Slc29a1 Equilibrative nucleoside transporter 1 in Mus musculus

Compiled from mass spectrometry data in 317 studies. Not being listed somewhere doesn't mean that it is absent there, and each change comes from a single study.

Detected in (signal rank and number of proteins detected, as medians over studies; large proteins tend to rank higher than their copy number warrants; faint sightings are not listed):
peritoneal mast cells: no. 420 of 4700 (1 study)
liver-recruited macrophages: no. 480 of 4600 (1 study)
superior mesenteric artery: no. 440 of 2400 (1 study)
muscle stem cells: no. 870 of 6900 (1 study)
Pfa1 cells: no. 730 of 4100 (1 study)
C2C12 myotubes: no. 710 of 3800 (3 studies, 700 to 970)
liver endothelial cells: no. 820 of 4100 (1 study)
MEF cells: no. 1000 of 5100 (1 study)
thoracic aorta: no. 1300 of 7900 (1 study)
C2C12 cells: no. 1200 of 6100 (2 studies)
reticulocytes: no. 770 of 2000 (1 study)
bone marrow: no. 1500 of 7600 (2 studies, 1100 to 1900)
cardiomyocytes: no. 1300 of 5500 (1 study)
aortic root: no. 910 of 2400 (1 study)
glomeruli: no. 1900 of 9700 (1 study)
splenic red pulp macrophages: no. 1600 of 6400 (1 study)
bone marrow inflammatory monocytes: no. 1600 of 6700 (1 study)
lymph node fibroblastic reticular cells: no. 1000 of 2800 (1 study)
kidney glomerulus: no. 1900 of 8800 (1 study)
CLU177 cells: no. 1300 of 4100 (1 study)
hepatocytes: no. 1700 of 6600 (3 studies, 1300 to 4900)
pelvis: no. 1700 of 6100 (1 study)
liver sinusoidal endothelial cells: no. 1700 of 6500 (1 study)
MIN6 cells: no. 2000 of 8300 (1 study)
calvaria: no. 1500 of 4600 (1 study)
gonadal adipose tissue: no. 1800 of 6400 (1 study)
aorta: no. 1500 of 4400 (3 studies, 1000 to 1700)
forearm bone: no. 1900 of 6400 (1 study)
femur: no. 1900 of 6200 (1 study)
glomerulus: no. 1500 of 4100 (4 studies, 800 to 2500)
embryonic stem cells: no. 1800 of 5500 (16 studies, middle half 1200 to 2200)
testis: no. 2200 of 7800 (4 studies, 1300 to 7200)
spleen: no. 2200 of 8100 (7 studies, 870 to 3200)
back skin dermis: no. 1100 of 1900 (1 study)
KP-1 cells: no. 1500 of 3600 (1 study)
Pfa1 embryonic fibroblasts: no. 1400 of 2800 (1 study)
liver: no. 1900 of 5200 (67 studies, middle half 1400 to 2400)
KPK cells: no. 1600 of 3700 (1 study)
cerebellum: no. 2100 of 6500 (4 studies, 1500 to 3300)
immortalized bone marrow-derived macrophages: no. 2100 of 6300 (1 study)
cortical thymic epithelial cells: no. 1400 of 2900 (1 study)
pre-B cells: no. 1500 of 3100 (1 study)
ear dermis: no. 1200 of 2000 (1 study)
embryonic fibroblasts: no. 2200 of 6700 (15 studies, middle half 1500 to 4100)
Neuro-2a cells: no. 2400 of 7200 (2 studies, 2300 to 2400)
subcutaneous white adipose tissue: no. 2200 of 6100 (3 studies, 1800 to 3000)
NIH-3T3 cells: no. 2100 of 5800 (4 studies, 1900 to 3300)
thymus: no. 2500 of 7900 (2 studies, 1400 to 3500)
spinal cord stem cell cultures: no. 2500 of 7700 (1 study)
right ventricle: no. 1900 of 4800 (2 studies, 1700 to 2200)
activated CD4+ T cells: no. 1900 of 4600 (2 studies, 1900 to 2000)
tenocytes: no. 2300 of 6200 (1 study)
gastruloids: no. 2100 of 5000 (1 study)
glomerular endothelial cells: no. 1800 of 4000 (1 study)
left ventricle: no. 2100 of 4800 (3 studies, 1900 to 2100)
pancreatic islets: no. 2800 of 8400 (3 studies, 2400 to 2900)
T-cell blasts: no. 2000 of 4100 (1 study)
J774A.1 cells: no. 2400 of 5900 (1 study)
skeletal muscle: no. 2700 of 7500 (2 studies, 2200 to 3100)
fibroblasts: no. 2700 of 7900 (1 study)
primary hepatocytes: no. 2200 of 4900 (2 studies, 1800 to 2700)
lung: no. 2500 of 6300 (11 studies, middle half 1700 to 2900)
jejunum: no. 2800 of 7600 (2 studies, 2600 to 3100)
IMG microglial cells: no. 2800 of 7700 (2 studies, 2600 to 3100)
large intestine: no. 2800 of 7300 (1 study)
CD8+ T cells: no. 2800 of 7100 (7 studies, 1800 to 3900)
hematopoietic progenitor cells: no. 2700 of 6600 (1 study)
paw skin: no. 2800 of 6900 (2 studies, 2700 to 2800)
visceral adipose tissue: no. 2700 of 6300 (2 studies, 1700 to 3600)
subcutaneous adipose tissue: no. 2700 of 6200 (2 studies, 1800 to 3500)
cytotoxic T cells: no. 2700 of 6600 (5 studies, 2000 to 4000)
tibialis anterior muscle: no. 1900 of 3000 (1 study)
nucleus pulposus: no. 2200 of 4300 (1 study)
skin fibroblasts: no. 2500 of 5400 (1 study)
small intestine epithelium: no. 2400 of 4900 (1 study)
calvarial osteoblasts: no. 2400 of 4800 (1 study)
primary myoblasts: no. 2500 of 5000 (2 studies, 1300 to 3700)
kidney: no. 2800 of 6000 (15 studies, middle half 2000 to 3300)
CD4+ T cells: no. 3000 of 6700 (4 studies, 1900 to 3600)
lung adenocarcinoma cells: no. 2700 of 5500 (1 study)
adipose tissue: no. 3000 of 6500 (1 study)
stomach: no. 3200 of 7700 (3 studies, 1600 to 4200)
Th2 cells: no. 3100 of 7100 (1 study)
heart left ventricle: no. 2700 of 5100 (1 study)
E0771 cells: no. 2900 of 6000 (1 study)
ovary: no. 3100 of 6900 (2 studies, 2700 to 3600)
dorsal root ganglion: no. 3600 of 8800 (2 studies, 3400 to 3700)
heart: no. 2600 of 4700 (15 studies, middle half 2000 to 2800)
Hepa 1-6 cells: no. 3000 of 6100 (2 studies, 2000 to 3900)
quadriceps muscle: no. 2500 of 4000 (1 study)
sciatic nerve: no. 3200 of 6700 (4 studies, 2900 to 4000)
brown adipose tissue: no. 3100 of 6000 (5 studies, 2100 to 3700)
mesangial cells: no. 2400 of 3500 (1 study)
pancreatic cancer cells: no. 3400 of 7100 (1 study)
osteoclasts: no. 2400 of 3500 (1 study)
induced regulatory T cells: no. 2500 of 3800 (1 study)
T cells: no. 3400 of 6800 (2 studies, 2600 to 4200)
submandibular gland: no. 2600 of 3900 (1 study)
neural retina: no. 3300 of 6200 (2 studies, 3100 to 3400)
γδT17 cells: no. 3200 of 6100 (1 study)
bone marrow pro/pre-B cells: no. 2700 of 4200 (1 study)
colon: no. 3800 of 8200 (4 studies, 2000 to 4600)
hippocampus: no. 3500 of 6800 (2 studies, 3400 to 3600)
circle of Willis: no. 2700 of 4000 (1 study)
retina: no. 3500 of 6700 (4 studies, 2800 to 4100)
immortalized macrophages: no. 3000 of 4900 (1 study)
lineage-negative bone marrow cells: no. 2700 of 4000 (1 study)
MutuDC cells: no. 3500 of 6400 (1 study)
BMA3.1A7 cells: no. 3200 of 5500 (1 study)
bone marrow-derived macrophages: no. 3500 of 6300 (3 studies, 2100 to 3600)
proximal colon: no. 3400 of 5900 (1 study)
peritoneal exudate cells: no. 3000 of 4700 (1 study)
kidney tubules: no. 3500 of 6100 (2 studies, 3200 to 3700)
brain: no. 3900 of 7700 (6 studies, 3000 to 6400)
hypothalamus: no. 3600 of 6300 (3 studies, 3400 to 3900)
microglia: no. 3700 of 6700 (2 studies, 3000 to 4400)
blastocyst: no. 3200 of 5100 (2 studies, 2800 to 3700)
distal colon: no. 3500 of 6000 (1 study)
pancreatic cancer organoids: no. 3300 of 5100 (1 study)
intestinal epithelial cells: no. 3900 of 7300 (1 study)
pericytes: no. 3300 of 5000 (1 study)
colon epithelium (Mus musculus with Citrobacter rodentium): no. 3700 of 6300 (1 study)
RAW264.7 cells: no. 3600 of 5700 (2 studies, 3500 to 3600)
diaphragm: no. 3700 of 6100 (1 study)
Th17 cells: no. 3700 of 6000 (1 study)
ileum: no. 3800 of 6100 (1 study)
preosteoclasts: no. 3600 of 5600 (1 study)
hepatoma cells: no. 4500 of 8600 (1 study)
cortical astrocytes: no. 3900 of 6500 (1 study)
cardiac outflow tract: no. 3800 of 6200 (1 study)
cortex: no. 4000 of 6700 (1 study)
CGR8 cells: no. 3800 of 6000 (1 study)
intestine: no. 4400 of 7800 (2 studies, 3900 to 5000)
BV-2 cells: no. 4000 of 6200 (3 studies, 2800 to 4100)
lung fibroblasts: no. 4300 of 7100 (1 study)
brain endothelial cells: no. 4400 of 7200 (1 study)
gonadal white adipocytes: no. 4500 of 7600 (1 study)
LM3 cells: no. 3900 of 5800 (1 study)
lymph node T cells: no. 4400 of 7000 (1 study)
B16-F10 cells: no. 4600 of 7400 (1 study)
pancreas: no. 4700 of 7400 (2 studies, 4000 to 5400)
small intestine: no. 4500 of 6900 (1 study)
spinal cord macrophages: no. 5000 of 8400 (1 study)
mast cells: no. 4500 of 6600 (1 study)
cerebral cortex: no. 4700 of 7000 (1 study)

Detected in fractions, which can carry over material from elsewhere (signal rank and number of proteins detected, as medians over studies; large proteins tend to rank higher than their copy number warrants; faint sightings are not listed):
E0771 LM2 cells, plasma membrane: no. 63 of 3300 (1 study)
M1 myeloid leukemia cells, cell surface: no. 48 of 800 (1 study)
embryonic stem cells, cell surface: no. 66 of 1000 (1 study)
4T1 cells, small extracellular vesicles: no. 130 of 3300 (2 studies, 110 to 140)
embryonic fibroblasts, cell surface: no. 56 of 570 (1 study)
HCA1 hepatocellular carcinoma cells, extracellular vesicles: no. 69 of 560 (1 study)
T-cell blasts, T-cell immunological synaptosomes: no. 180 of 3300 (1 study)
T-cell blasts, exosomes: no. 290 of 3100 (1 study)
4T1 cells, big extracellular vesicles: no. 140 of 620 (1 study)
cytotoxic T cells, extracellular vesicles: no. 400 of 1500 (1 study)
C2C12 cells, cytoplasm: no. 1200 of 6900 (1 study)
C2C12 cells, nucleus: no. 1200 of 5800 (1 study)
liver, cytoplasm: no. 1400 of 6600 (1 study)
bone marrow, membranes: no. 1800 of 8500 (1 study)

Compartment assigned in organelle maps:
plasma membrane: liver, E14TG2a cells

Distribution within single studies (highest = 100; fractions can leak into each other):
glomerular endothelial cells 100, mesangial cells 49, podocytes 34
liver 100, kidney 39, brain 17
cerebellum 100, cerebral cortex 27, hippocampus 19
liver 100, kidney 47, brain 42
spleen 100, bone marrow 78, lung 76, stomach 56, down to brain 23
fractions of neural stem cells: nucleus 100, whole 96, cytosol 45
fractions of 4T1 cells: small extracellular vesicles 100, motile vesicles 72, blebbisomes 32, large extracellular vesicles 22, down to 2800 g pellet 21

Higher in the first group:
primary B cells from mouse lymph nodes, activated in culture | LPS + IL-4 stimulation vs naive | quantified only in LPS + IL-4 (n=3)
primary B cells from mouse lymph nodes | activated vs naive | quantified only in Activated control (n=3)
B cells purified from lymph nodes of adult C57BL/6 mice | anti-CD40 (40 h) vs naive | quantified only in CD40 (n=3)
B cells purified from lymph nodes of adult C57BL/6 mice | anti-CD40 + IL-4 (40 h) vs naive | quantified only in CD40 + IL-4 (n=3)
B cells purified from lymph nodes of adult C57BL/6 mice | anti-IgM (40 h) vs naive | quantified only in IgM (n=3)
B cells purified from lymph nodes of adult C57BL/6 mice | anti-IgM + anti-CD40 (40 h) vs naive | quantified only in IgM + CD40 (n=3); this study has 2 more such comparisons
blastocysts from C57BL/6J female x PWK/PhJ male mice, cultured in vitro from 8-cell embryos vs full-grown oocytes of C57BL/6J female mice | blastocyst vs full-grown oocyte | quantified only in Blastocyst (n=2)
cytoplasmic fraction of bone marrow cells from INR leukemic mice co-cultured with bone marrow endothelial cells | Compound 27 Elovl1 inhibitor (5 days) vs vehicle | 1.5-fold (n=3)
bone marrow-derived macrophages differentiated in vitro with M-CSF from C57BL/6J mice | LPS plus dexamethasone vs LPS alone (24 h) | 2.3-fold (n=4)
C2C12 mouse myoblast cells | Zbed6 knockout vs wild type | 3.6-fold
C2C12 mouse myoblast cell lysates | Igf2 GGCT motif deletion vs wild type | 1.7-fold
CD8+ T cells from wild-type mice | CD3/CD28 stimulation for 48 h vs not stimulated, Foxk1 knockout | 8.9-fold (n=4)
mouse embryonic fibroblasts and early iPSC colonies during reprogramming with Yamanaka factors | CYLD-deficient vs wild-type, day 4 of reprogramming | 1.5-fold (n=3)
mouse embryonic fibroblasts and early iPSC colonies during reprogramming with Yamanaka factors | day 3 vs day 0 of reprogramming, wild-type | 1.7-fold (n=3)
mouse E14Tg2a embryonic stem cells | serum/LIF steady state vs 2iL ground state | 1.7-fold (n=3)
mouse E14Tg2a embryonic stem cells | 2iL to serum/LIF for 1 day vs 2iL | 1.8-fold (n=3)
mouse E14Tg2a embryonic stem cells | CHIR99021 only (PD0325901 withdrawn) for 1 day vs 2iL | 2.7-fold (n=3)
mouse E14Tg2a embryonic stem cells | CHIR99021 only (PD0325901 withdrawn) for 3 days vs 2iL | 2.9-fold (n=3)
Lin-negative leukemia stem cells sorted from spleens of leukemic mice | Slc6a6 (TauT) knockout vs wild type | 1.6-fold (n=5)
cytoplasmic fraction of livers from 3-month-old C57BL/6 mice | p62 T352A knock-in vs p62 wild type, both with hepatocyte Atg7 knockout | 3-fold
liver of mice | treadmill exercise training vs sedentary, both on a high-fat diet | 1.7-fold (n=8)
cultured primary mouse mast cells | IgE, IL-4 and IL-33 vs untreated | 1.5-fold (n=4)
naive CD4+ T cells purified from spleens of mice | 24 h activation with anti-CD3/CD28 vs resting, young mice | quantified only in young activated (n=3)
primary myoblasts isolated from mouse gastrocnemius muscle and expanded in culture | ERK inhibitor (24 h) vs DMSO | 2.3-fold (n=3)
sorted male germ cells from mouse testis | early diplotene vs late pachytene spermatocytes | 2.1-fold (n=3)
testes of adult mice | Mov10l1 conditional knockout vs littermate control | 1.5-fold (n=5)

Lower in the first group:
splenic follicular B cells from mice, sorted and activated in culture with anti-IgM and IL-4 for 24 h | Myc knockout vs control | 2.9-fold (n=3)
brain of C57BL/6J mice | 4 weeks vs 1 week of age | 2.1-fold (n=9)
brown adipose tissue of mice | Emc3 knockout vs floxed control | 3.5-fold (n=3)
EpCAM+ colonic epithelial cells sorted from distal colon of C57BL/6 mice | C. rodentium-attached vs non-attached cells, wild-type infection at 6 dpi | 1.6-fold (n=3)
mouse embryonic stem cells (E14TG2a) differentiated towards epiblast-like cells | 48 h of epiblast-like cell induction vs untreated | 1.9-fold (n=4)
mouse embryonic stem cells (E14TG2a) differentiated towards epiblast-like cells | 72 h of epiblast-like cell induction vs untreated | 2.8-fold (n=4)
46C mouse embryonic stem cells | 2i + LIF medium vs serum + LIF medium | 1.5-fold (n=2)
mouse embryonic stem cell-derived gastruloids | 48 h vs 0 h | 1.8-fold (n=3)
mouse embryonic stem cell-derived gastruloids | 72 h vs 0 h | 1.5-fold (n=3)
mouse embryonic stem cell-derived gastruloids | 96 h vs 0 h | 1.6-fold (n=3)
mouse embryonic stem cell-derived gastruloids | 120 h vs 0 h | 2.5-fold (n=3)
medium conditioned for 24 h by gonadal white adipose tissue adipocytes from high-fat-diet-fed mice | medium from Atg7 knockout adipocytes vs medium from wild type adipocytes, both on high-fat diet | 1.9-fold (n=4)
heart of young mice | cardiac-specific Cox10 knockout vs wild type | 1.6-fold (n=5)
mini-gut organoids grown from mouse Lgr5+ intestinal stem cells in Matrigel | differentiated enterocyte-like state (Wnt inhibition with IWP-2) vs crypt-like state (Wnt stimulation with CHIR99021) | 3.1-fold (n=3)
mini-gut organoids grown in Matrigel from mouse Lgr5+ intestinal stem cells | differentiated (Wnt inhibition, IWP-2) vs crypt-like (Wnt stimulation, CHIR99021) | 2.9-fold (n=3)
Slc33a1 knockout KPK mouse lung cancer cells | Slc33a1 knockout with empty vector vs Slc33a1 cDNA add-back | 1.4-fold (n=3)
liver of male C57BL/6 mice | CCl4 vs olive oil control | 1.4-fold (n=3)
livers of adult female mice after 24 h fasting | hepatocyte Tsc1 knockout with RagA GTP vs wild type | 1.9-fold (n=4)
liver of mice | advanced NASH (fibrotic) vs normal | 2-fold (n=8)
liver of mice | liver-specific Lonp1 knockout vs wild type | 2.3-fold (n=3)
liver of mice | old (19-21 months) vs young adult (3-4 months) | 1.6-fold (n=5)
cytoplasmic fraction of livers from 3-month-old C57BL/6 mice | hepatocyte-specific Atg7 knockout vs control | 3.8-fold
cytoplasmic fraction of livers from 3-month-old C57BL/6 mice | hepatocyte Atg7 knockout with p62 S351A vs control | 2.4-fold
liver of mice | high-fat diet vs normal chow diet | 2.3-fold (n=8)
lung tissue of mice | bleomycin-induced fibrosis at day 28 vs healthy day 0 | 1.5-fold (n=4)
quiescent primary lung fibroblasts from mice, grown to confluence in culture | 450 mOsm/l medium vs 350 mOsm/l control, both at 37 °C | 1.4-fold (n=2)
mouse macrophages in culture | Neisseria OMVs (50 µg/mL, 24 h) vs PBS | 2.4-fold (n=3)
MutuDC dendritic cell line from mouse | CpG vs mock | 1.9-fold (n=3)
mouse NIH/3T3 fibroblasts | cycloheximide vs control | 2.2-fold (n=4)
proximal colon of mice | treated vs untreated | 1.6-fold (n=8)
mouse RAW264.7 macrophage cell line | IFN-γ and LPS (24 h) vs untreated | 2.7-fold (n=3, technical repeats)
right ventricle of mice | Pkp2 conditional knockout vs control | 1.5-fold (n=5)
sorted male germ cells from mouse testis | zygotene vs leptotene spermatocytes | 2.2-fold (n=3)
spleen of C57BL/6J mice | 4 weeks vs 1 week of age | 2.2-fold (n=10)
superior mesenteric artery of 14-week-old mice | smooth muscle-specific LRP1 knockout vs wild type | 3.5-fold (n=4)

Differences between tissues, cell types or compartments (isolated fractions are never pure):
extracellular vesicles from mouse 4T1 breast cancer cells | MoVes vs large EVs | 2.8-fold higher (n=3)
Mus musculus | brain capillary fraction vs whole brain lysate | 3.6-fold higher (n=4)
FACS-sorted cells from mouse embryonic stem cell-derived gastruloids | BFP-positive vs reporter-negative cells | 4.5-fold higher (n=3)
Mus musculus | villi vs crypts, both pair-fed | 2.7-fold lower (n=7)
Mus musculus nuclear extract | kidney vs liver, ZT7 | 5-fold lower (n=3)
hepatocytes sorted by CD73 and E-cadherin from mouse liver | lobule layer 8 vs lobule layer 1 | 1.8-fold lower (n=5)
Mus musculus | liver vs brain | 5.8-fold higher (n=2)
Mus musculus | liver vs brain | 2.4-fold higher (n=2)
Mus musculus membranes | lung vs liver | 2.3-fold higher (n=3)
Mus musculus | mesangial cells vs endothelial cells | 2-fold lower (n=5)
mouse neural stem cells | nucleus vs cytosol | 2.2-fold higher (n=4)
Mus musculus | sorted mast cells vs total peritoneal exudate cells | 36-fold higher (n=6)
Mus musculus | podocytes vs endothelial cells | 3-fold lower (n=5)
Mus musculus T-cell blasts | TIS vs parental cell lysate | 57-fold higher (n=3)
Mus musculus T-cell blasts | exosomes vs parental cell lysate | 40-fold higher (n=3)
Mus musculus T-cell blasts | TIS vs parental cell lysate | 47-fold higher (n=3)
Mus musculus T-cell blasts | exosomes vs parental cell lysate | 34-fold higher (n=3)